## WDR1 – WD repeat-containing protein 1 in Gallus gallus

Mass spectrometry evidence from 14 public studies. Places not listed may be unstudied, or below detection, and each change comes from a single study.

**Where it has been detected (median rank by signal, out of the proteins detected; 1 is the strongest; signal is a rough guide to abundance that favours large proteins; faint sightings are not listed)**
  bursa of Fabricius (Gallus gallus with Reticuloendotheliosis virus); no. 63 of 5600 (1 study)
  embryonic fibroblasts; no. 63 of 2300 (1 study)
  DF-1 cells; no. 110 of 2800 (1 study)
  DF-1 cells (Gallus gallus with Infectious bursal disease virus); no. 120 of 2900 (1 study)
  brain; no. 230 of 6300 (1 study)
  chondrogenic micromass culture; no. 350 of 5900 (1 study)
  DT40 cells; no. 500 of 5100 (2 studies, 460 to 540)
  liver; no. 510 of 3300 (2 studies, 470 to 560)
  breast muscle; no. 300 of 840 (2 studies, 250 to 350)
  midbrain; no. 840 of 5800 (1 study)
  skeletal muscle; no. 360 of 1000 (1 study)
  upper beak epithelium; no. 440 of 1500 (1 study)
  egg tooth; no. 590 of 1400 (1 study)

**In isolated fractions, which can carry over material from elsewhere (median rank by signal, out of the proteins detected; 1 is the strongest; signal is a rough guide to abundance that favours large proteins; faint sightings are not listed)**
  pectoralis major muscle, sarcoplasmic reticulum; no. 450 of 1700 (1 study)
  DT40 cells, chromatin; no. 1200 of 4200 (1 study)

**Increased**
  chondrogenic micromass cultures from chicken embryonic limb bud chondroprogenitor cells; day 15 vs day 1 of chondrogenic culture: 2.9-fold (n=3)
  chondrogenic micromass cultures from chicken embryonic limb bud chondroprogenitor cells; day 6 vs day 1 of chondrogenic culture: 1.9-fold (n=3)